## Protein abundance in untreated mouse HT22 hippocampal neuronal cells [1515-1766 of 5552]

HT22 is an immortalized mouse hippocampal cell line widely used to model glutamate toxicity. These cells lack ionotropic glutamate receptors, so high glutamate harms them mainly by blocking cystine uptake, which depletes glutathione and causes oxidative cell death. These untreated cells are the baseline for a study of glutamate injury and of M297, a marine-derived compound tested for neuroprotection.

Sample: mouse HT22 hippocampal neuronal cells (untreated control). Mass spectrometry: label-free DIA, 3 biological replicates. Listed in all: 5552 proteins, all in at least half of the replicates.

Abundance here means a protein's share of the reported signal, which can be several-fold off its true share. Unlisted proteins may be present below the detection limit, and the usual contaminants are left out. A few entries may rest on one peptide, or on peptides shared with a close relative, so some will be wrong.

gene	protein	share (ppm)	detected in
Nup155	Nuclear pore complex protein Nup155	63	3/3
Npm3	Nucleoplasmin-3	63	3/3
Dkc1	H/ACA ribonucleoprotein complex subunit DKC1	63	3/3
Cd9	CD9 antigen	63	3/3
Cpd	Carboxypeptidase D	62	3/3
Ddx6	Probable ATP-dependent RNA helicase DDX6	62	3/3
Sh3kbp1	SH3 domain-containing kinase-binding protein 1	62	3/3
Wdr18	WD repeat-containing protein 18	62	3/3
Ddah2	Putative hydrolase DDAH2	62	3/3
Tns3	Tensin-3	62	3/3
Ykt6	Synaptobrevin homolog YKT6	62	3/3
Lin7c	Protein lin-7 homolog C	62	3/3
Bak1	Bcl-2 homologous antagonist/killer	62	3/3
Skp1	S-phase kinase-associated protein 1	62	3/3
Ctbp2	C-terminal-binding protein 2	62	3/3
Arhgap25	Rho GTPase-activating protein 25	62	2/3
Arf6	ADP-ribosylation factor 6	62	3/3
Srp68	Signal recognition particle subunit SRP68	61	3/3
Dhodh	Dihydroorotate dehydrogenase (quinone), mitochondrial	61	3/3
Ap3s1	AP-3 complex subunit sigma-1	61	3/3
Cpne2	Copine-2	61	3/3
Ucp1	Mitochondrial brown fat uncoupling protein 1	61	3/3
Ppp5c	Serine/threonine-protein phosphatase 5	61	3/3
Slirp	SRA stem-loop-interacting RNA-binding protein, mitochondrial	61	3/3
Cryz	Quinone oxidoreductase	61	3/3
Dynlt1	Dynein light chain Tctex-type 1	61	3/3
Dnaja1	DnaJ homolog subfamily A member 1	61	3/3
Nagk	N-acetyl-D-glucosamine kinase	61	3/3
Bgn	Biglycan	61	3/3
Ugp2	UTP--glucose-1-phosphate uridylyltransferase	61	3/3
Smarcc2	SWI/SNF complex subunit SMARCC2	61	3/3
Pgm2	Phosphopentomutase	61	3/3
Ier3ip1	Immediate early response 3-interacting protein 1	61	3/3
Rab23	Ras-related protein Rab-23	60	3/3
Emc2	ER membrane protein complex subunit 2	60	3/3
Gtpbp4	GTP-binding protein 4	60	3/3
Atp6v0a1	V-type proton ATPase 116 kDa subunit a 1	60	3/3
Kif22	Kinesin-like protein KIF22	60	3/3
Mrpl49	Large ribosomal subunit protein mL49	60	3/3
Mrpl43	Large ribosomal subunit protein mL43	60	3/3
Mrpl28	Large ribosomal subunit protein bL28m	60	3/3
Dnajc3	DnaJ homolog subfamily C member 3	60	3/3
Ttyh3	Protein tweety homolog 3	60	3/3
Psme3	Proteasome activator complex subunit 3	60	3/3
Ndufa2	NADH dehydrogenase [ubiquinone] 1 alpha subcomplex subunit 2	60	3/3
Fads2	Acyl-CoA 6-desaturase	60	3/3
Dhx30	ATP-dependent RNA helicase DHX30	60	3/3
Pfkm	ATP-dependent 6-phosphofructokinase, muscle type	60	3/3
Dynll1	Dynein light chain 1, cytoplasmic	59	3/3
Fkbp8	Peptidyl-prolyl cis-trans isomerase FKBP8	59	3/3
Crocc	Rootletin	59	3/3
Mrpl39	Large ribosomal subunit protein mL39	59	3/3
Ppp3r1	Calcineurin subunit B type 1	59	3/3
Tm9sf1	Transmembrane 9 superfamily member 1	59	3/3
Pon3	Serum paraoxonase/lactonase 3	59	3/3
Parp3	Protein mono-ADP-ribosyltransferase PARP3	59	3/3
Aldh7a1	Alpha-aminoadipic semialdehyde dehydrogenase	59	3/3
Lipa	Lysosomal acid lipase/cholesteryl ester hydrolase	59	3/3
Ndufb7	NADH dehydrogenase [ubiquinone] 1 beta subcomplex subunit 7	59	3/3
Cpsf7	Cleavage and polyadenylation specificity factor subunit 7	59	3/3
Glipr2	Golgi-associated plant pathogenesis-related protein 1	59	3/3
P3h1	Prolyl 3-hydroxylase 1	59	3/3
Xpot	Exportin-T	59	3/3
Farsb	Phenylalanine--tRNA ligase beta subunit	59	3/3
Nudt21	Cleavage and polyadenylation specificity factor subunit 5	59	2/3
Ralb	Ras-related protein Ral-B	59	3/3
Anapc2	Anaphase-promoting complex subunit 2	59	3/3
Atp13a1	Endoplasmic reticulum transmembrane helix translocase	59	3/3
Gorasp2	Golgi reassembly-stacking protein 2	59	3/3
Cmtm7	CKLF-like MARVEL transmembrane domain-containing protein 7	59	3/3
Mrps7	Small ribosomal subunit protein uS7m	59	3/3
Cast	Calpastatin	59	3/3
Map2k1	Dual specificity mitogen-activated protein kinase kinase 1	58	3/3
Lamc1	Laminin subunit gamma-1	58	3/3
Naxd	ATP-dependent (S)-NAD(P)H-hydrate dehydratase	58	3/3
Pdxk	Pyridoxal kinase	58	3/3
Srsf10	Serine/arginine-rich splicing factor 10	58	2/3
Txlna	Alpha-taxilin	58	3/3
Mat2b	Methionine adenosyltransferase 2 subunit beta	58	3/3
Zfr	Zinc finger RNA-binding protein	58	3/3
Arf2	ADP-ribosylation factor 2	57	3/3
Nt5c2	Cytosolic purine 5'-nucleotidase	57	3/3
Eif4g2	Eukaryotic translation initiation factor 4 gamma 2	57	3/3
Xrcc6	X-ray repair cross-complementing protein 6	57	3/3
Rpl21	Large ribosomal subunit protein eL21	57	3/3
Steap3	Metalloreductase STEAP3	57	3/3
Mdm4	Protein Mdm4	57	3/3
Ttn	Titin	57	3/3
Tbcd	Tubulin-specific chaperone D	57	3/3
Ddrgk1	DDRGK domain-containing protein 1	57	3/3
Crkl	Crk-like protein	57	3/3
Ppp1r7	Protein phosphatase 1 regulatory subunit 7	57	3/3
Luc7l2	Putative RNA-binding protein Luc7-like 2	57	3/3
Tars3	Threonine--tRNA ligase 2, cytoplasmic	57	3/3
Vps36	Vacuolar protein-sorting-associated protein 36	57	3/3
Pus1	Pseudouridylate synthase 1 homolog	57	3/3
Sart3	Spliceosome associated factor 3, U4/U6 recycling protein	57	3/3
Dazap1	DAZ-associated protein 1	56	3/3
Rab34	Ras-related protein Rab-34	56	3/3
Ifi202	Interferon-activable protein 202	56	3/3
Spryd4	SPRY domain-containing protein 4	56	3/3
Rigi	Antiviral innate immune response receptor RIG-I	56	3/3
Stat6	Signal transducer and transcription activator 6	56	3/3
Snap47	Synaptosomal-associated protein 47	56	3/3
Fhl3	Four and a half LIM domains protein 3	56	3/3
Rab8b	Ras-related protein Rab-8B	56	3/3
Wdr12	Ribosome biogenesis protein WDR12	56	3/3
Srsf5	Serine/arginine-rich splicing factor 5	56	3/3
Prpf40a	Pre-mRNA-processing factor 40 homolog A	56	3/3
Apeh	Acylamino-acid-releasing enzyme	56	3/3
Dlg1	Disks large homolog 1	56	3/3
Creg1	Protein CREG1	55	3/3
Hexim1	Protein HEXIM1	55	3/3
Mrpl9	Large ribosomal subunit protein bL9m	55	3/3
Pfdn1	Prefoldin subunit 1	55	3/3
Ergic3	Endoplasmic reticulum-Golgi intermediate compartment protein 3	55	3/3
Lamtor2	Ragulator complex protein LAMTOR2	55	3/3
Mrto4	mRNA turnover protein 4 homolog	55	3/3
Clic4	Chloride intracellular channel protein 4	55	3/3
Thbs2	Thrombospondin-2	55	3/3
Jpt2	Jupiter microtubule associated homolog 2	55	3/3
Nudt3	Diphosphoinositol polyphosphate phosphohydrolase 1	55	3/3
Nfkb1	Nuclear factor NF-kappa-B p105 subunit	55	3/3
Ndc1	Nucleoporin NDC1	55	3/3
Sbf1	Myotubularin-related protein 5	55	3/3
Ranbp2	E3 SUMO-protein ligase RanBP2	55	3/3
Lpcat3	Lysophospholipid acyltransferase 5	55	3/3
Rprd1b	Regulation of nuclear pre-mRNA domain-containing protein 1B	54	3/3
Ktn1	Kinectin	54	3/3
Alg2	Alpha-1,3/1,6-mannosyltransferase ALG2	54	3/3
Lrrc40	Leucine-rich repeat-containing protein 40	54	3/3
Qrsl1	Glutamyl-tRNA(Gln) amidotransferase subunit A, mitochondrial	54	3/3
Mrps31	Small ribosomal subunit protein mS31	54	3/3
Spart	Spartin	54	3/3
Cox15	Heme A synthase COX15	54	3/3
Tomm70	Mitochondrial import receptor subunit TOM70	54	3/3
Hacd3	Very-long-chain (3R)-3-hydroxyacyl-CoA dehydratase 3	54	3/3
Dnajb11	DnaJ homolog subfamily B member 11	54	3/3
Mrps30	Large ribosomal subunit protein mL65	54	3/3
Ppil1	Peptidyl-prolyl cis-trans isomerase-like 1	54	3/3
Acsl1	Long-chain-fatty-acid--CoA ligase 1	54	3/3
Wdr75	WD repeat-containing protein 75	54	3/3
Bcas2	Pre-mRNA-splicing factor SPF27	54	3/3
Eif3m	Eukaryotic translation initiation factor 3 subunit M	54	3/3
Vrk1	Serine/threonine-protein kinase VRK1	54	3/3
Eefsec	Selenocysteine-specific elongation factor	54	3/3
Mlec	Malectin	54	3/3
Arpc1b	Actin-related protein 2/3 complex subunit 1B	54	3/3
Lnpk	Endoplasmic reticulum junction formation protein lunapark	53	3/3
Esyt2	Extended synaptotagmin-2	53	3/3
Fam162a	Protein FAM162A	53	3/3
Parp9	Protein mono-ADP-ribosyltransferase PARP9	53	3/3
Abcf1	ATP-binding cassette sub-family F member 1	53	3/3
Mrps10	Small ribosomal subunit protein uS10m	53	3/3
Adsl	Adenylosuccinate lyase	53	3/3
Rragc	Ras-related GTP-binding protein C	53	3/3
Rce1	CAAX prenyl protease 2	53	3/3
Arpc5	Actin-related protein 2/3 complex subunit 5	53	3/3
Mpst	3-mercaptopyruvate sulfurtransferase	53	3/3
Atad2	ATPase family AAA domain-containing protein 2	53	3/3
Atxn2l	Ataxin-2-like protein	53	3/3
Nenf	Neudesin	53	3/3
Prelp	Prolargin	53	3/3
Clybl	Citramalyl-CoA lyase, mitochondrial	53	3/3
Chp1	Calcineurin B homologous protein 1	53	3/3
Papss1	Bifunctional 3'-phosphoadenosine 5'-phosphosulfate synthase 1	53	3/3
Rab32	Ras-related protein Rab-32	53	3/3
Sumf2	Inactive C-alpha-formylglycine-generating enzyme 2	53	3/3
Epdr1	Mammalian ependymin-related protein 1	53	3/3
Pdhx	Pyruvate dehydrogenase protein X component, mitochondrial	52	3/3
Ap3d1	AP-3 complex subunit delta-1	52	3/3
Col5a1	Collagen alpha-1(V) chain	52	3/3
Cenpv	Centromere protein V	52	3/3
Macroh2a2	Core histone macro-H2A.2	52	3/3
Pcca	Propionyl-CoA carboxylase alpha chain, mitochondrial	52	3/3
Endod1	Endonuclease domain-containing 1 protein	52	3/3
Hmgcl	Hydroxymethylglutaryl-CoA lyase, mitochondrial	52	3/3
Nudcd1	NudC domain-containing protein 1	52	3/3
Scrib	Protein scribble homolog	52	3/3
Fah	Fumarylacetoacetase	52	3/3
Ncbp1	Nuclear cap-binding protein subunit 1	52	3/3
Plscr1	Phospholipid scramblase 1	52	3/3
Ilvbl	2-hydroxyacyl-CoA lyase 2	52	3/3
Hagh	Hydroxyacylglutathione hydrolase, mitochondrial	52	3/3
Lamb1	Laminin subunit beta-1	52	3/3
Fech	Ferrochelatase, mitochondrial	52	3/3
Acsl3	Fatty acid CoA ligase Acsl3	52	3/3
Uqcc1	Ubiquinol-cytochrome c reductase complex assembly factor 1	52	3/3
Atxn3	Ataxin-3	52	2/3
Nat10	RNA cytidine acetyltransferase	52	3/3
Sec23ip	SEC23-interacting protein	52	3/3
Baz1b	Tyrosine-protein kinase BAZ1B	52	3/3
Gnl3	Guanine nucleotide-binding protein-like 3	52	3/3
Pygm	Glycogen phosphorylase, muscle form	52	3/3
Galnt7	N-acetylgalactosaminyltransferase 7	52	3/3
Preb	Guanine nucleotide-exchange factor SEC12	52	3/3
Lsm2	U6 snRNA-associated Sm-like protein LSm2	51	3/3
Slc44a1	Choline transporter-like protein 1	51	3/3
Osbp	Oxysterol-binding protein 1	51	3/3
Pdlim7	PDZ and LIM domain protein 7	51	3/3
Ubap2l	Ubiquitin-associated protein 2-like	51	3/3
Xrcc5	X-ray repair cross-complementing protein 5	51	3/3
Abhd12	Lysophosphatidylserine lipase ABHD12	51	3/3
Abcc1	Multidrug resistance-associated protein 1	51	3/3
Mrps11	Small ribosomal subunit protein uS11m	51	3/3
Ppp4c	Serine/threonine-protein phosphatase 4 catalytic subunit	51	3/3
Atl2	Atlastin-2	51	3/3
Med24	Mediator of RNA polymerase II transcription subunit 24	51	3/3
Eif5b	Eukaryotic translation initiation factor 5B	51	3/3
Vps26b	Vacuolar protein sorting-associated protein 26B	51	3/3
Nfkb2	Nuclear factor NF-kappa-B p100 subunit	51	3/3
Rab21	Ras-related protein Rab-21	51	3/3
Rsl1d1	Ribosomal L1 domain-containing protein 1	51	2/3
Larp7	La-related protein 7	50	3/3
Apaf1	Apoptotic protease-activating factor 1	50	3/3
Cyfip2	Cytoplasmic FMR1-interacting protein 2	50	3/3
U2af1	Splicing factor U2AF 35 kDa subunit	50	3/3
Kif2a	Kinesin-like protein KIF2A	50	3/3
Clpx	ATP-dependent clpX-like chaperone, mitochondrial	50	3/3
Dis3	Exosome complex exonuclease RRP44	50	3/3
Pds5b	Sister chromatid cohesion protein PDS5 homolog B	50	3/3
Tpd52l2	Tumor protein D54	50	3/3
Mettl26	Methyltransferase-like 26	50	3/3
Lsm12	Protein LSM12	50	3/3
Opa1	Dynamin-like GTPase OPA1, mitochondrial	50	3/3
Cdk5rap3	CDK5 regulatory subunit-associated protein 3	50	3/3
Comtd1	Catechol O-methyltransferase domain-containing protein 1	50	3/3
Nfib	Nuclear factor 1 B-type	50	3/3
Lancl1	Glutathione S-transferase LANCL1	50	3/3
Galnt2	Polypeptide N-acetylgalactosaminyltransferase 2	50	3/3
Oxsr1	Serine/threonine-protein kinase OSR1	50	3/3
Mydgf	Myeloid-derived growth factor	50	3/3
Nucb2	Nucleobindin-2	50	3/3
Golga5	Golgin subfamily A member 5	50	2/3
Usp39	Ubiquitin carboxyl-terminal hydrolase 39	50	3/3
Bola1	BolA-like protein 1	50	3/3
Fam114a1	Protein Noxp20	50	3/3
Xrn2	5'-3' exoribonuclease 2	50	3/3
Rrs1	Ribosome biogenesis regulatory protein homolog	50	3/3
Pfkp	ATP-dependent 6-phosphofructokinase, platelet type	49	3/3
Ptgr3	Prostaglandin reductase-3	49	3/3
Pabpn1	Polyadenylate-binding protein 2	49	3/3
Hars2	Histidine--tRNA ligase, mitochondrial	49	3/3
Tmem97	Sigma intracellular receptor 2	49	3/3
Cd151	CD151 antigen	49	3/3
Lpp	Lipoma-preferred partner homolog	49	3/3
Eif4a2	Eukaryotic initiation factor 4A-II	49	3/3
Ctbp1	C-terminal-binding protein 1	49	3/3
Slc16a1	Monocarboxylate transporter 1	49	3/3
Dnajc11	DnaJ homolog subfamily C member 11	49	3/3
Drg2	Developmentally-regulated GTP-binding protein 2	49	3/3
Stk3	Serine/threonine-protein kinase 3	49	3/3